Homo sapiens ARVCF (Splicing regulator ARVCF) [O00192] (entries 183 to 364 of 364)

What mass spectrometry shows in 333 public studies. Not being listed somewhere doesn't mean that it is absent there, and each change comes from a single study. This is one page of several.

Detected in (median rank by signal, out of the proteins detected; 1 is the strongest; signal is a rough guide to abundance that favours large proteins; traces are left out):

DLD-1 cells	rank 6000 of 9300 (2 studies, 6000 to 6100)
SNU-C5 cells (Homo sapiens with Escherichia coli)	rank 6200 of 9100 (1 study)
colorectal tumor	rank 6700 of 10000 (1 study)
1321N1 cells	rank 7100 of 11000 (1 study)
Merkel cell carcinoma xenograft tumor (Homo sapiens with Mus musculus)	rank 7300 of 11000 (1 study)

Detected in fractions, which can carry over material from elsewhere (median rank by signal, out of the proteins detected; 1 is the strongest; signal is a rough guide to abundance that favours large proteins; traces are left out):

lens, urea-insoluble fraction	rank 32 of 400 (1 study)
Jurkat cells, extracellular vesicles	rank 160 of 3600 (1 study)
SK-N-BE(2)-C cells, plasma membrane	rank 200 of 4900 (1 study)
NBL-S cells, plasma membrane	rank 210 of 4800 (1 study)
NB-EBC1 cells, plasma membrane	rank 360 of 5000 (1 study)
SH-SY5Y cells, mitochondria	rank 360 of 3000 (1 study)
neuroblastoma xenograft, plasma membrane	rank 490 of 4300 (1 study)
IMR-5 cells, plasma membrane	rank 540 of 4500 (1 study)
SH-SY5Y cells, plasma membrane	rank 540 of 4600 (1 study)
SK-N-AS cells, plasma membrane	rank 610 of 4400 (1 study)
COLO 205 cells, extracellular vesicles	rank 420 of 2100 (1 study)
Kelly cells, plasma membrane	rank 600 of 3400 (1 study)
NLF cells, plasma membrane	rank 700 of 4300 (1 study)
iPSC-derived motor neurons, synaptosomes	rank 710 of 3300 (1 study)
Ewing sarcoma xenograft tumors, plasma membrane (Homo sapiens with Mus musculus)	rank 530 of 1800 (1 study)
HCT116 cells, membranes	rank 770 of 3800 (1 study)
HEK293T cells, extracellular vesicles	rank 1100 of 4200 (1 study)
iPSC-derived astrocytes, extracellular vesicles	rank 1000 of 3600 (1 study)
hippocampus, lysis buffer extract	rank 1200 of 4300 (1 study)
A549 cells, early endosomes (Homo sapiens with Influenza A virus)	rank 1700 of 7400 (1 study)
A549 cells, late endosomes (Homo sapiens with Influenza A virus)	rank 2000 of 7200 (1 study)

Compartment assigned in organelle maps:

plasma membrane	U2OS cells, HCC827 cells, NCI-H322 cells, HEK293 cells, iNeurons
cytoplasm	MRC-5 cells, fibroblasts

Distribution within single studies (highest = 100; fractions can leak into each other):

prostate cancer cell lines 100, endometrium cancer cell lines 83, upper aerodigestive tract cancer cell lines 40, autonomic ganglia cancer cell lines 36, down to haematopoietic and lymphoid cancer cell lines 12
HCC1187 cells 100, HCC70 cells 96, MCF7 cells 78, HCC1937 cells 77, down to SK-BR-3 cells 50
SUM185PE cells 100, HCC2157 cells 84, MDA-MB-468 cells 68, HCC1599 cells 62, down to MDA-MB-231 cells 30
embryoid bodies 100, induced pluripotent stem cells 69, foreskin fibroblasts 35
HT-29 cells 100, induced pluripotent stem cells 46, RKO cells 18
embryoid bodies 100, embryonic stem cells 84, foreskin fibroblasts 46
RCH-ACV cells 100, RPMI-8402 cells 79, 697 cells 66, COG-LL-402h cells 47, down to HPB-ALL cells 11
SU.86.86 cells 100, COR-L24 cells 76, KYSE-270 cells 42, TT cells 8
U2OS cells 100, HCT116 cells 30, HEK293T cells 24, RPE1 cells 20
SNU-182 cells 100, Hep3B cells 36, HepG2 cells 32, Huh7 cells 26, down to HLE cells 5
LNCaP cells 100, U2OS cells 47, K562 cells 11, GAMG cells 7, down to A549 cells 1
SNU-182 cells 100, Hep3B cells 37, HepG2 cells 32, Huh7 cells 26, down to SNU-387 cells 5
SK-OV-3 cells 100, CaOV3 cells 68, JHOC-5 cells 57, NIH:OVCAR-3 cells 47, down to IGROV1 cells 41
fractions of neural stem cells: nucleus 100, whole 45, cytosol 30

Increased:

22Rv1 prostate cancer cells vs benign RWPE-1 cells, both in MEM [human 22Rv1 prostate cancer cells vs human RWPE-1 benign prostate epithelial cells]: 2× (n=3)
day 70 vs day 0 of differentiation [human cerebral organoids derived from stem cells]: 1.3× (n=4)
1% O2 vs 20% O2 for 7 days [primary human coronary artery endothelial cells cultured for 7 days]: 1.6× (n=5)
cortical organoids (IDMA medium) vs undifferentiated iPSCs [10-week cortical organoids differentiated from human induced pluripotent stem cells vs human induced pluripotent stem cells (UCLiOO017-A-1 line)]: 2× (n=3)
cortical organoids (BrainPhys medium) vs undifferentiated iPSCs [10-week cortical organoids differentiated from human induced pluripotent stem cells vs human induced pluripotent stem cells (UCLiOO017-A-1 line)]: 1.7× (n=3)
14 days of differentiation (PBS) vs undifferentiated [human neural stem cells differentiated in culture for 14 days vs human neural stem cells in culture]: 2.1× (n=3)
30 days of differentiation vs undifferentiated stem cells [human neocortex-derived neuroepithelial stem cell cultures]: 3.5× (n=3)
60 days of differentiation vs undifferentiated stem cells [human neocortex-derived neuroepithelial stem cell cultures]: 1.6× (n=3)
90 days of differentiation vs undifferentiated stem cells [human neocortex-derived neuroepithelial stem cell cultures]: 2.2× (n=3)
120 days of differentiation vs undifferentiated stem cells [human neocortex-derived neuroepithelial stem cell cultures]: 2.2× (n=2)
embryoid bodies vs iPSCs [embryoid bodies differentiated from human hi12 iPSCs vs human hi12 induced pluripotent stem cells]: 1.4× (n=3)
5 µM FRB56 vs untreated [patient-derived GNS166 glioma stem cells cultured as adherent neural stem cell cultures]: 1.6× (n=4)
YRDC knockdown vs control knockdown, both in high threonine medium [human GSC456 glioblastoma stem cells]: 1.4× (n=4)
chronic heat stress 39 °C for 4 days vs 37 °C, wild type [human HEK293T cells]: 2× (n=3)
chronic heat stress 39 °C for 4 days vs 37 °C, Hsp90α knockout [human HEK293T cells]: 2.2× (n=3)
chronic heat stress 39 °C for 4 days vs 37 °C, Hsp90β knockout [human HEK293T cells]: 1.8× (n=3)
TSPAN2 overexpression vs CD63 overexpression [extracellular vesicles from human HEK-293T cells]: 1.7× (n=3)
testosterone, follistatin and myokine cocktail combined vs untreated [human embryonic stem cell-derived skeletal muscle myotubes (GENEA016 line) differentiated in culture]: 2.6× (n=3)
follistatin vs untreated [human embryonic stem cell-derived skeletal muscle myotubes (GENEA016 line) differentiated in culture]: 2.5× (n=3)
NCGC-6782 (1 µM, 24 h) vs DMSO [human HT-1080 cells]: 5.2× (n=4)
PHD2 and GSTP1 double knockout vs control [human HT29 colorectal cancer cells]: 1.7× (n=3)
9 days of differentiation vs undifferentiated iPSCs [human iPSC-derived NGN2-induced glial-free excitatory neurons (igNeurons) differentiated from iPSCs]: 2× (n=3)
day 40 neurons vs undifferentiated iPSCs [human iPSC-derived NGN2-induced glial-free excitatory neurons (igNeurons) differentiated from iPSCs]: 2.9× (n=3)
day 7 of neuronal induction vs undifferentiated iPSCs [human iPSC-derived cells carrying doxycycline-inducible NGN2, cultured feeder-free]: 2.4× (n=3)
day 14 of neuronal induction vs undifferentiated iPSCs [human iPSC-derived cells carrying doxycycline-inducible NGN2, cultured feeder-free]: 3.5× (n=3)
day 60 vs day 5 of maturation, wild type [human iPSC-derived cardiomyocytes]: 11× (n=3)
day 60 vs day 5 of maturation, cTnC D65A mutant [human iPSC-derived cardiomyocytes]: 3.3× (n=3)
day 7 of neuronal differentiation vs undifferentiated iPSCs [human KOLF2.1J iPSCs differentiated into neurons in culture]: 3× (n=5)
day 10 of neuronal differentiation vs undifferentiated iPSCs [human KOLF2.1J iPSCs differentiated into neurons in culture]: 2.5× (n=5)
day 14 of neuronal differentiation vs undifferentiated iPSCs [human KOLF2.1J iPSCs differentiated into neurons in culture]: 2.5× (n=5)
day 21 of neuronal differentiation vs undifferentiated iPSCs [human KOLF2.1J iPSCs differentiated into neurons in culture]: 2.9× (n=5)
day 28 of neuronal differentiation vs undifferentiated iPSCs [human KOLF2.1J iPSCs differentiated into neurons in culture]: 2.9× (n=5)
day 5 vs day 0 of doxycycline-induced NGN3 differentiation [human NGN3-inducible iPSC-derived neurons (NGN3m line) differentiated in culture]: 3.7× (n=3)
day 5 vs day 3 of doxycycline-induced NGN3 differentiation [human NGN3-inducible iPSC-derived neurons (NGN3m line) differentiated in culture]: quantified only in Day 5 (n=3)
day 7 of differentiation vs day 0 iPSCs [human Ff-I01 iPSCs differentiated into hepatocyte-like cells in 2D culture]: 1.7× (n=3)
day 9 of differentiation vs day 0 iPSCs [human Ff-I01 iPSCs differentiated into hepatocyte-like cells in 2D culture]: 1.9× (n=3)
differentiation day 1 (24 h) vs proliferating myoblasts (day -1) [immortalized human KM155C25 skeletal muscle satellite cells]: 2.1× (n=3)
differentiation day 2 (48 h) vs proliferating myoblasts (day -1) [immortalized human KM155C25 skeletal muscle satellite cells]: 2.2× (n=3)
differentiation day 3 (72 h) vs proliferating myoblasts (day -1) [immortalized human KM155C25 skeletal muscle satellite cells]: 2.5× (n=3)
differentiation day 4 (96 h) vs proliferating myoblasts (day -1) [immortalized human KM155C25 skeletal muscle satellite cells]: 2.7× (n=3)
LNCaP prostate cancer cells vs benign RWPE-1 cells, both in MEM [human LNCaP prostate cancer cells vs human RWPE-1 benign prostate epithelial cells]: 2.3× (n=3)
day 15 of differentiation vs day 0, wild type [human LUHMES cells differentiated towards neurons in culture]: 3.8× (n=3)
STARD7 shRNA knockdown vs control shRNA [human MCF7 breast cancer cells]: 1.6× (n=3)
long-term estrogen-deprived (LTED) cells in their own estrogen-free medium vs parental cells in normal medium [human MCF7 breast cancer cells]: 2.2× (n=3)
long-term estrogen deprivation vs parental regular medium [human MCF7 breast cancer cells]: 2.3× (n=3)
PMA vs untreated [human MO3.13 oligodendroglial cell line]: 1.6× (n=3)
IGF1 supplementation vs none, day 10 of differentiation [primary human myotubes differentiated in culture from skeletal muscle myoblasts in serum-free medium]: 4.4× (n=4)
day 10 vs day 1 of differentiation, with IGF1 [primary human myotubes differentiated in culture from skeletal muscle myoblasts in serum-free medium]: quantified only in +IGF1 day 10 (n=4)
ALKAL2 with lorlatinib vs ALKAL2 alone, 24 h [human NB1 neuroblastoma cells]: 1.3× (n=2)
day 3 vs day 0 of neuronal induction, 2D culture [human ReNcell neural stem cells differentiated into neurons]: 2.5× (n=2)
day 8 vs day 0 of neuronal induction, 2D culture [human ReNcell neural stem cells differentiated into neurons]: 2.5× (n=2)
day 18 vs day 0 of neuronal induction, 2D culture [human ReNcell neural stem cells differentiated into neurons]: 1.6× (n=2)
day 3 vs day 0 of neuronal induction, 3D culture [human ReNcell neural stem cells differentiated into neurons]: 1.8× (n=2); this study has 2 more such comparisons
FT671 vs DMSO, undifferentiated [human SH-SY5Y neuroblastoma cells]: 2.1× (n=3)
differentiation for 10 days vs undifferentiated, wild type [human SH-SY5Y neuroblastoma cells]: 2.7× (n=3)
semantic dementia vs non-demented controls [laser-microdissected grey matter of temporal cortex from human post-mortem brain]: 1.8× (n=22)
Nutlin-3a (24 h) vs DMSO, in parental cells [human U2OS osteosarcoma cells]: 2.1× (n=10)
Nutlin-3a (24 h) vs DMSO, in RFX7 knock-out cells [human U2OS osteosarcoma cells]: 1.6× (n=10)

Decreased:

PeS-9 (4 µM, 48 h) vs DMSO vehicle [human 22Rv1 prostate cancer cells]: 1.9× (n=3)
adrenocortical tumour vs normal adrenal tissue [adrenal gland tissue from children]: 2.5× (n=32)
CB039 (24 h) vs DMSO [human HCT-116 colon cancer cells]: 1.5× (n=4)
indisulam (24 h) vs DMSO [human HCT116 cells]: 2.6× (n=6)
MG132 vs DMSO in cysteine-free medium [human HEK293T cells]: 2.4× (n=4)
vaccinia virus 12 h vs 18 h mock [human HFFF-TERT fibroblasts]: 1.6× (n=3)
day 1 vs day 0 of neuronal differentiation [H9 human embryonic stem cells differentiating into induced neurons by NGN2 induction]: 1.3× (n=2)
day 4 vs day 0 of neuronal differentiation [H9 human embryonic stem cells differentiating into induced neurons by NGN2 induction]: 1.5× (n=2)
JC polyomavirus infection (day 14) vs mock infection [small extracellular vesicles from the supernatant of human iPSC-derived astrocytes]: 1.7× (n=4)
JC polyomavirus infection (day 21) vs mock infection [small extracellular vesicles from the supernatant of human iPSC-derived astrocytes]: 1.6× (n=4)
JC polyomavirus infection (day 28) vs mock infection [small extracellular vesicles from the supernatant of human iPSC-derived astrocytes]: 2.4× (n=4)
TNFα and IL-1β stimulation (14 days) vs unstimulated [small extracellular vesicles from the supernatant of human iPSC-derived astrocytes]: 1.7× (n=5)
day 1 vs day 0 of doxycycline-induced NGN3 differentiation [human NGN3-inducible iPSC-derived neurons (NGN3m line) differentiated in culture]: quantified only in Day 0 (n=3)
day 3 vs day 0 of doxycycline-induced NGN3 differentiation [human NGN3-inducible iPSC-derived neurons (NGN3m line) differentiated in culture]: quantified only in Day 0 (n=3)
hepatocellular carcinoma tumor vs adjacent non-tumor tissue [liver tissue from patients with hepatocellular carcinoma]: 2.1× (n=124)
lung tumor vs normal tumor-adjacent tissue [lung tissue of non-small cell lung cancer patients]: 1.6× (n=25)
CD44 siRNA knockdown vs control [human MDA-MB-468 breast cancer cells]: 1.3× (n=3)
ALKAL2 (24 h) vs untreated [human NB1 neuroblastoma cells]: 1.5× (n=2)
5 uM brequinar (7 days) vs DMSO [human PaTu-8902 pancreatic cancer cells]: 2.7× (n=3)
12 h after enzymatic dissociation vs undissociated monolayer [human induced pluripotent stem cell-derived retinal pigment epithelium monolayers]: 1.7× (n=3)
48 h after enzymatic dissociation vs undissociated monolayer [human induced pluripotent stem cell-derived retinal pigment epithelium monolayers]: 1.5× (n=3)
temozolomide for 21 days vs untreated [human U251 glioblastoma cells under continuous temozolomide treatment]: 1.6× (n=5)
CPSF6 knockdown vs non-silencing control, both at 32 °C [human U-2 OS osteosarcoma cells]: 1.7× (n=4)
32 °C vs 37 °C in CPSF6 knockdown cells [human U-2 OS osteosarcoma cells]: 1.8× (n=4)
1 mM glyoxal (48 h) vs untreated [primary human umbilical vein endothelial cells (HUVEC)]: 2.1× (n=4)

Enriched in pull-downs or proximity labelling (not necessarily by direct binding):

FLAG-SPSB1 pull-down vs empty vector pull-down [anti-FLAG pull-downs from human 293FT cells]: quantified only in SPSB1 bait (n=4)
wild-type KRAS PhastID pull-down vs no-bait control [PhastID proximity-labeling streptavidin pull-downs from human A549 cells]: quantified only in KRAS WT bait (n=3)
KRAS G12C PhastID pull-down vs no-bait control [PhastID proximity-labeling streptavidin pull-downs from human A549 cells]: quantified only in KRAS G12C bait (n=3)
EPHB6-BirA*-FLAG pull-down vs YFP-BirA*-FLAG control [streptavidin pull-downs from human Flp-In T-REx HEK293 cells expressing BirA* fusion proteins, treated with tetracycline and biotin]: quantified only in EPHB6 bait (n=3)
LYN-miniTurbo pull-down vs GFP-miniTurbo, both DMSO [streptavidin pull-downs of miniTurbo proximity labelling in human Flp-In T-REx 293 cells]: 3.1× (n=3)
EPHA2-BirA*-FLAG BioID vs YFP-BirA*-FLAG control [streptavidin pull-downs from human HEK293 T-REx cells expressing BirA*-FLAG fusions, induced with tetracycline and treated with biotin]: quantified only in EPHA2 BioID (n=3)
BirA-alpha-catenin pull-down vs BirA empty vector [streptavidin pull-downs from human HLF hepatocellular carcinoma cells expressing doxycycline-induced BirA-tagged proteins]: quantified only in BirA-CTNNA1 (n=3)
wild-type VE-cadherin-GFP pull-down vs GFP alone [anti-GFP pull-downs from lentivirally transduced human umbilical vein endothelial cells (HUVECs)]: quantified only in WT VE-cadherin (n=3)
endocytosed biotinylated capture vs control capture, hypoxia [streptavidin pull-downs from patient-derived glioblastoma culture U3047MG]: quantified only in Endocytosed hypoxia (n=3)

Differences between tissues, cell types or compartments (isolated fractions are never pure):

density fraction 4 (endo-lysosomal-enriched EVs) vs fraction 1 (plasma membrane-enriched EVs) [extracellular vesicles isolated by density gradient from postmortem brain tissue of individuals with Alzheimer's disease]: 1.7× higher (n=8)
isolated cerebral vessels vs bulk cortical tissue [cortical brain tissue of healthy adult humans]: 3.9× higher (n=4)
cortical plate vs ventricular zone [microdissected layers of human developing neocortex]: 4× lower (n=4, technical repeats)
fibroblastic foci vs IPF alveoli [laser-capture microdissected formalin-fixed lung tissue from humans]: 170× lower (n=12)
fibroblasts vs iPSCs [Homo sapiens]: 1.9× lower (n=3)
foreskin fibroblasts vs H9 embryonic stem cells [Homo sapiens]: 1.8× lower (n=3)
plasma membrane vs crude membrane in hCMEC/D3 cells [Homo sapiens hCMEC/D3 cells]: 2.3× higher (n=3)
immortalized HCMEC/D3 cells vs primary HBMVEC [Homo sapiens]: 2.3× lower (n=3)
nuclear fraction vs cytoplasmic fraction [Homo sapiens HEK293F cells]: quantified only in nucleus input (n=4)
hepatic stellate cells vs hepatocytes [Homo sapiens]: 6.8× lower (n=3)
HT-29 cells vs iPSCs [Homo sapiens]: 2.2× higher (n=3)
KURAMOCHI vs CAOV3 cells [Homo sapiens]: 1.5× lower (n=6)
CD44-negative GLAST-negative oligodendrocyte-like cells vs CD44-positive GLAST-positive astrocyte-like cells [sorted cells of the IDH1-mutant astrocytoma-derived line LGG275 after growth factor withdrawal]: 1.8× lower (n=3)
monocytes vs CD8+ T cells [Homo sapiens]: 2.1× lower (n=4)
nucleus vs whole cell input [human neural stem cells]: 2.2× higher (n=4)
nucleus vs cytosol [human neural stem cells]: 3.3× higher (n=4)
islets vs exocrine tissue, non-pregnant [Homo sapiens]: 5.2× higher (n=6)
RKO cells vs iPSCs [Homo sapiens]: 2.6× lower (n=3)

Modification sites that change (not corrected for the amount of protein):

S203 phosphorylation (O00192): CT45 siRNA vs control siRNA, untreated [human 59M ovarian cancer cells]: 2.6× lower (n=4)
S203 phosphorylation (O00192): CT45 siRNA vs control siRNA, carboplatin [human 59M ovarian cancer cells]: 2.2× lower (n=4)
S203 phosphorylation (O00192): 10% serum (10 min) vs untreated [human cardiac myocytes (HCM) in culture]: 28× lower (n=4)
S203 phosphorylation (O00192): Prostetin (250 nM, 1 h) vs DMSO, both stimulated with bFGF [human D425 medulloblastoma cells]: 1.5× lower (n=3)
S203 phosphorylation (O00192): orthochromatic stage vs polychromatophilic stage [FACS-sorted erythroid cells from in vitro differentiation of human CD34+ hematopoietic stem and progenitor cells]: 1.9× lower (n=4)
S332 and/or S335 phosphorylation (O00192): Salmonella infection (30 min) vs uninfected [human HCT116 cells]: 1.7× lower (n=3)
S332 and/or S335 phosphorylation (O00192): Salmonella infection for 2 h vs 30 min [human HCT116 cells]: 1.8× higher (n=3)
S335 phosphorylation (O00192): cisplatin for 24 h vs untreated, V5-CT45 cells [human OVCAR5 ovarian cancer cells]: 2.1× higher (n=4)
S335 phosphorylation (O00192): 4 days vs 0 min of differentiation [human pluripotent stem cells differentiating into cerebral organoids]: 2.5× higher (n=4)
S335 phosphorylation (O00192): 8 days vs 0 min of differentiation [human pluripotent stem cells differentiating into cerebral organoids]: 1.7× higher (n=4)
S343 phosphorylation (O00192): CT45 siRNA vs control siRNA, untreated [human 59M ovarian cancer cells]: 3.7× lower (n=4)
S343 phosphorylation (O00192): CT45 siRNA vs control siRNA, carboplatin [human 59M ovarian cancer cells]: 3.4× lower (n=4)
S343 phosphorylation (O00192): okadaic acid vs untreated [human retinal pigment epithelial cells]: 1.4× lower (n=3)
S343 phosphorylation (O00192): DYRK1A(WT)-SFB overexpression vs parental [human RPE-1 retinal pigment epithelial cells]: 1.6× higher (n=4)
S343 phosphorylation (O00192): kinase-dead DYRK1A(K188R)-SFB vs wild-type DYRK1A-SFB overexpression [human RPE-1 retinal pigment epithelial cells]: 2.5× lower (n=4)
S343 phosphorylation (O00192): MRTX1257 (72 h) vs DMSO [human SW837 colorectal cancer cells]: 1.4× higher (n=4)
S345 and/or S348 phosphorylation (O00192): 14H SGK inhibitor vs DMSO, both with IGF1 [human HEK293 cells]: 1.7× higher (n=3)
S606 phosphorylation (O00192): 10% serum (10 min) vs untreated [human cardiac myocytes (HCM) in culture]: 2.3× lower (n=4)
S864 phosphorylation (O00192): 10% serum (10 min) vs untreated [human HaCaT cells]: 2.5× higher (n=4)
S864 phosphorylation (O00192): Salmonella infection (30 min) vs uninfected [human HCT116 cells]: 13× higher (n=3)
S864 phosphorylation (O00192): Salmonella infection (2 h) vs uninfected [human HCT116 cells]: 4.2× higher (n=3)
S864 phosphorylation (O00192): Salmonella infection for 2 h vs 30 min [human HCT116 cells]: 3× lower (n=3)
S916 phosphorylation (O00192): MRTX1257 (72 h) vs DMSO [human NCI-H358 lung cancer cells]: 1.5× higher (n=4)
S916 phosphorylation (O00192): 4 days vs 0 min of differentiation [human pluripotent stem cells differentiating into cerebral organoids]: 1.9× higher (n=4)
S916 phosphorylation (O00192): 8 days vs 0 min of differentiation [human pluripotent stem cells differentiating into cerebral organoids]: 3.3× higher (n=4)
T284 phosphorylation (O00192): kinase-dead DYRK1A(K188R)-SFB vs wild-type DYRK1A-SFB overexpression [human RPE-1 retinal pigment epithelial cells]: 1.4× lower (n=4)
T642 phosphorylation (O00192): DYRK1B-SFB overexpression (doxycycline, 36 h) vs DYRK1B control line [human RPE1 epithelial cells]: 3.5× higher (n=2)
T838 and/or T845 phosphorylation (O00192): 2 µM rosiglitazone vs solvent control [differentiated human SGBS adipocytes at day 12]: 7.4× lower (n=4)
T838 and/or T845 phosphorylation (O00192): differentiated adipocytes (solvent) vs preadipocytes [differentiated human SGBS adipocytes at day 12 vs human SGBS preadipocytes]: quantified only in solvent (n=4)
T872 phosphorylation (O00192): kinase-dead DYRK1A(K188R)-SFB vs wild-type DYRK1A-SFB overexpression [human RPE-1 retinal pigment epithelial cells]: 1.7× lower (n=4)